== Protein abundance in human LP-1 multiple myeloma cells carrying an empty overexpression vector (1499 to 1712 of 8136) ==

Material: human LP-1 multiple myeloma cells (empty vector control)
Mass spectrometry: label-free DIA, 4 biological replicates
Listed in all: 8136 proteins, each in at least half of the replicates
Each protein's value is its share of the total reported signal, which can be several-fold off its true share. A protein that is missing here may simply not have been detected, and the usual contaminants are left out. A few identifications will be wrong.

Rank	Gene	Protein name	Abundance (ppm)
1499	MDN1	Midasin	93
1500	UBR7	Putative E3 ubiquitin-protein ligase UBR7	92
1501	HEATR1	HEAT repeat-containing protein 1	92
1502	MRPL17	Large ribosomal subunit protein bL17m	92
1503	WIPF1	WAS/WASL-interacting protein family member 1	92
1504	AGFG1	Arf-GAP domain and FG repeat-containing protein 1	92
1505	LRRFIP1	Leucine-rich repeat flightless-interacting protein 1	92
1506	PPP6R3	Serine/threonine-protein phosphatase 6 regulatory subunit 3	92
1507	PYCR3	Pyrroline-5-carboxylate reductase 3	92
1508	CBX1	Chromobox protein homolog 1	92
1509	WDR36	WD repeat-containing protein 36	92
1510	PPIF	Peptidyl-prolyl cis-trans isomerase F, mitochondrial	92
1511	HM13	Signal peptide peptidase	92
1512	CNPY3	Protein canopy homolog 3	92
1513	NECAP2	Adaptin ear-binding coat-associated protein 2	92
1514	H1-10	Histone H1.10	92
1515	LSM12	Protein LSM12	92
1516	CEPT1	Choline/ethanolaminephosphotransferase 1	92
1517	THUMPD1	THUMP domain-containing protein 1	92
1518	WRNIP1	ATPase WRNIP1	91
1519	LUC7L3	Luc7-like protein 3	91
1520	NUP85	Nuclear pore complex protein Nup85	91
1521	CD2BP2	CD2 antigen cytoplasmic tail-binding protein 2	91
1522	AP1M1	AP-1 complex subunit mu-1	91
1523	ATP1B3	Sodium/potassium-transporting ATPase subunit beta-3	91
1524	UBFD1	Ubiquitin domain-containing protein UBFD1	91
1525	NDUFS4	NADH dehydrogenase [ubiquinone] iron-sulfur protein 4, mitochondrial	91
1526	GSDMD	Gasdermin-D	91
1527	LIG1	DNA ligase 1	91
1528	DIABLO	Diablo IAP-binding mitochondrial protein	91
1529	MCCC2	Methylcrotonoyl-CoA carboxylase beta chain, mitochondrial	90
1530	C11orf54	Ester hydrolase C11orf54	90
1531	TIMM8A	Mitochondrial import inner membrane translocase subunit Tim8 A	90
1532	ARPP19	cAMP-regulated phosphoprotein 19	90
1533	DDX27	Probable ATP-dependent RNA helicase DDX27	90
1534	RNF169	E3 ubiquitin-protein ligase RNF169	90
1535	RBM15	RNA-binding protein 15	90
1536	TBCE	Tubulin-specific chaperone E	90
1537	PDAP1	28 kDa heat- and acid-stable phosphoprotein	90
1538	TARS2	Threonine--tRNA ligase, mitochondrial	89
1539	NUP88	Nuclear pore complex protein Nup88	89
1540	RPRD1A	Regulation of nuclear pre-mRNA domain-containing protein 1A	89
1541	UCHL3	Ubiquitin carboxyl-terminal hydrolase isozyme L3	89
1542	NDUFB10	NADH dehydrogenase [ubiquinone] 1 beta subcomplex subunit 10	89
1543	RHOT2	Mitochondrial Rho GTPase 2	89
1544	POGZ	Pogo transposable element with ZNF domain	89
1545	TERF2IP	Telomeric repeat-binding factor 2-interacting protein 1	89
1546	UCK2	Uridine-cytidine kinase 2	89
1547	LETM1	Mitochondrial proton/calcium exchanger protein	89
1548	VPS29	Vacuolar protein sorting-associated protein 29	89
1549	PM20D2	Xaa-Arg dipeptidase	89
1550	GORASP2	Golgi reassembly-stacking protein 2	89
1551	UROD	Uroporphyrinogen decarboxylase	89
1552	TNFAIP3	Tumor necrosis factor alpha-induced protein 3	89
1553	ZNF638	Zinc finger protein 638	88
1554	NACC1	Nucleus accumbens-associated protein 1	88
1555	CTNNBL1	Beta-catenin-like protein 1	88
1556	PSMD10	26S proteasome non-ATPase regulatory subunit 10	88
1557	PPP2R2A	Serine/threonine-protein phosphatase 2A 55 kDa regulatory subunit B alpha isoform	88
1558	DTYMK	Thymidylate kinase	88
1559	MIX23	Protein MIX23	88
1560	DENND2A	DENN domain-containing protein 2A	88
1561	NUP205	Nuclear pore complex protein Nup205	88
1562	HUWE1	E3 ubiquitin-protein ligase HUWE1	88
1563	BAX	Apoptosis regulator BAX	87
1564	ZNHIT3	Zinc finger HIT domain-containing protein 3	87
1565	LBR	Delta(14)-sterol reductase LBR	87
1566	EXOSC8	Exosome complex component RRP43	87
1567	HYPK	Huntingtin-interacting protein K	87
1568	PPP5C	Serine/threonine-protein phosphatase 5	87
1569	POLDIP3	Polymerase delta-interacting protein 3	87
1570	SEPTIN6	Septin-6	87
1571	PCIF1	mRNA (2'-O-methyladenosine-N(6)-)-methyltransferase	87
1572	SRPK1	SRSF protein kinase 1	87
1573	PES1	Pescadillo homolog	87
1574	GRK2	Beta-adrenergic receptor kinase 1	87
1575	VPS28	Vacuolar protein sorting-associated protein 28 homolog	87
1576	UBE2K	Ubiquitin-conjugating enzyme E2 K	87
1577	HSPA14	Heat shock 70 kDa protein 14	87
1578	DCK	Deoxycytidine kinase	86
1579	PIN1	Peptidyl-prolyl cis-trans isomerase NIMA-interacting 1	86
1580	ANXA11	Annexin A11	86
1581	KIF22	Kinesin-like protein KIF22	86
1582	N4BP1	NEDD4-binding protein 1	86
1583	HEATR3	HEAT repeat-containing protein 3	86
1584	DCAF13	DDB1- and CUL4-associated factor 13	86
1585	TM9SF3	Transmembrane 9 superfamily member 3	86
1586	ATXN10	Ataxin-10	86
1587	MTCH2	Mitochondrial carrier homolog 2	86
1588	DDI2	Protein DDI1 homolog 2	86
1589	AP3B1	AP-3 complex subunit beta-1	85
1590	HPDL	4-hydroxyphenylpyruvate dioxygenase-like protein	85
1591	CAMK2D	Calcium/calmodulin-dependent protein kinase type II subunit delta	85
1592	CLUH	Clustered mitochondria protein homolog	85
1593	SYMPK	Symplekin	85
1594	AAAS	Aladin	85
1595	FAF1	FAS-associated factor 1	85
1596	SH3BGRL3	SH3 domain-binding glutamic acid-rich-like protein 3	85
1597	BIRC3	Baculoviral IAP repeat-containing protein 3	85
1598	ZC3H11A	Zinc finger CCCH domain-containing protein 11A	84
1599	TSFM	Elongation factor Ts, mitochondrial	84
1600	MAST3	Microtubule-associated serine/threonine-protein kinase 3	84
1601	PSMD5	26S proteasome non-ATPase regulatory subunit 5	84
1602	HEXA	Beta-hexosaminidase subunit alpha	84
1603	SEPHS1	Selenide, water dikinase 1	84
1604	PNPO	Pyridoxine-5'-phosphate oxidase	84
1605	NDUFA7	NADH dehydrogenase [ubiquinone] 1 alpha subcomplex subunit 7	84
1606	GPKOW	G-patch domain and KOW motifs-containing protein	84
1607	COPS4	COP9 signalosome complex subunit 4	84
1608	PUS7	Pseudouridylate synthase 7 homolog	84
1609	MYO1B	Unconventional myosin-Ib	84
1610	GNAI3	Guanine nucleotide-binding protein G(i) subunit alpha-3	84
1611	RBBP5	Retinoblastoma-binding protein 5	84
1612	PRPF38A	Pre-mRNA-splicing factor 38A	84
1613	SART1	U4/U6.U5 tri-snRNP-associated protein 1	84
1614	DRG1	Developmentally-regulated GTP-binding protein 1	84
1615	PLCG2	1-phosphatidylinositol 4,5-bisphosphate phosphodiesterase gamma-2	84
1616	PBK	Lymphokine-activated killer T-cell-originated protein kinase	84
1617	NSD3	Histone-lysine N-methyltransferase NSD3	84
1618	EDF1	Endothelial differentiation-related factor 1	83
1619	OSBPL3	Oxysterol-binding protein-related protein 3	83
1620	SRRM1	Serine/arginine repetitive matrix protein 1	83
1621	ELMO1	Engulfment and cell motility protein 1	83
1622	SEC16A	Protein transport protein Sec16A	83
1623	HDAC1	Histone deacetylase 1	83
1624	RBM12B	RNA-binding protein 12B	83
1625	ERLIN2	Erlin-2	83
1626	POLD2	DNA polymerase delta subunit 2	83
1627	ERAP2	Endoplasmic reticulum aminopeptidase 2	83
1628	KPNA3	Importin subunit alpha-4	83
1629	IMP4	U3 small nucleolar ribonucleoprotein protein IMP4	83
1630	TATDN1	Deoxyribonuclease TATDN1	83
1631	LIPA	Lysosomal acid lipase/cholesteryl ester hydrolase	83
1632	SELENOH	Selenoprotein H	83
1633	FKBP11	Peptidyl-prolyl cis-trans isomerase FKBP11	83
1634	UQCRB	Cytochrome b-c1 complex subunit 7	83
1635	RASAL3	RAS protein activator like-3	83
1636	GYG1	Glycogenin-1	82
1637	POLR2F	DNA-directed RNA polymerases I, II, and III subunit RPABC2	82
1638	POLB	DNA polymerase beta	82
1639	FRG1	Protein FRG1	82
1640	COPS3	COP9 signalosome complex subunit 3	82
1641	CASP6	Caspase-6	82
1642	PAK1	Serine/threonine-protein kinase PAK 1	82
1643	UTP4	U3 small nucleolar RNA-associated protein 4 homolog	82
1644	TOMM40	Mitochondrial import receptor subunit TOM40 homolog	82
1645	CCAR1	Cell division cycle and apoptosis regulator protein 1	82
1646	CIAO1	Probable cytosolic iron-sulfur protein assembly protein CIAO1	82
1647	RABEP2	Rab GTPase-binding effector protein 2	82
1648	FAM120A	Constitutive coactivator of PPAR-gamma-like protein 1	82
1649	BCCIP	BRCA2 and CDKN1A-interacting protein	82
1650	AGO2	Protein argonaute-2	82
1651	MRPL11	Large ribosomal subunit protein uL11m	82
1652	TOMM70	Mitochondrial import receptor subunit TOM70	82
1653	POLD3	DNA polymerase delta subunit 3	82
1654	GLRX	Glutaredoxin-1	82
1655	CELSR1	Cadherin EGF LAG seven-pass G-type receptor 1	82
1656	APIP	Methylthioribulose-1-phosphate dehydratase	81
1657	EIF3H	Eukaryotic translation initiation factor 3 subunit H	81
1658	TRIR	Telomerase RNA component interacting RNase	81
1659	GOLPH3	Golgi phosphoprotein 3	81
1660	CPT2	Carnitine O-palmitoyltransferase 2, mitochondrial	81
1661	RAB14	Ras-related protein Rab-14	81
1662	MAPK3	Mitogen-activated protein kinase 3	81
1663	ATP6V1E1	V-type proton ATPase subunit E 1	81
1664	ATP6V0D1	V-type proton ATPase subunit d 1	81
1665	GFPT1	Glutamine--fructose-6-phosphate aminotransferase [isomerizing] 1	81
1666	ASF1A	Histone chaperone ASF1A	81
1667	CRYZ	Quinone oxidoreductase	81
1668	PRPF38B	Pre-mRNA-splicing factor 38B	81
1669	RAB3D	Ras-related protein Rab-3D	81
1670	BST2	Bone marrow stromal antigen 2	81
1671	TMED5	Transmembrane emp24 domain-containing protein 5	81
1672	SUPT5H	Transcription elongation factor SPT5	81
1673	HSBP1	Heat shock factor-binding protein 1	81
1674	PDCD10	Programmed cell death protein 10	80
1675	POLR1A	DNA-directed RNA polymerase I subunit RPA1	80
1676	ACAA1	3-ketoacyl-CoA thiolase, peroxisomal	80
1677	IKZF3	Zinc finger protein Aiolos	80
1678	MCTS1	Malignant T-cell-amplified sequence 1	80
1679	WDR82	WD repeat-containing protein 82	80
1680	PPP4C	Serine/threonine-protein phosphatase 4 catalytic subunit	80
1681	FAHD2A	Oxaloacetate tautomerase FAHD2A, mitochondrial	80
1682	ST14	Suppressor of tumorigenicity 14 protein	80
1683	SUCLA2	Succinate--CoA ligase [ADP-forming] subunit beta, mitochondrial	80
1684	GPATCH4	G patch domain-containing protein 4	80
1685	SLC25A10	Mitochondrial dicarboxylate carrier	80
1686	NFKB1	Nuclear factor NF-kappa-B p105 subunit	80
1687	GFM2	Ribosome-releasing factor 2, mitochondrial	80
1688	BRD4	Bromodomain-containing protein 4	80
1689	CHCHD3	MICOS complex subunit MIC19	79
1690	IK	Protein Red	79
1691	RBM3	RNA-binding protein 3	79
1692	PMPCA	Mitochondrial-processing peptidase subunit alpha	79
1693	UTP18	U3 small nucleolar RNA-associated protein 18 homolog	79
1694	PARN	Poly(A)-specific ribonuclease PARN	79
1695	POLR1D	DNA-directed RNA polymerases I and III subunit RPAC2	79
1696	ZFR	Zinc finger RNA-binding protein	79
1697	MRPS6	Small ribosomal subunit protein bS6m	79
1698	ABHD14B	Putative protein-lysine deacylase ABHD14B	79
1699	PCMT1	Protein-L-isoaspartate(D-aspartate) O-methyltransferase	79
1700	SDF4	45 kDa calcium-binding protein	78
1701	FLII	Protein flightless-1 homolog	78
1702	USP39	Ubiquitin carboxyl-terminal hydrolase 39	78
1703	AP1S1	AP-1 complex subunit sigma-1A	78
1704	SEC11C	Signal peptidase complex catalytic subunit SEC11C	78
1705	PDS5A	Sister chromatid cohesion protein PDS5 homolog A	78
1706	COX7C	Cytochrome c oxidase subunit 7C, mitochondrial	78
1707	KDM2A	Lysine-specific demethylase 2A	78
1708	MACF1	Microtubule-actin cross-linking factor 1, isoforms 1/2/3/4/5	78
1709	NFATC2IP	NFATC2-interacting protein	78
1710	RNASEH2C	Ribonuclease H2 subunit C	78
1711	AFG3L2	Mitochondrial inner membrane m-AAA protease component AFG3L2	78
1712	SH3BGRL	Adapter SH3BGRL	78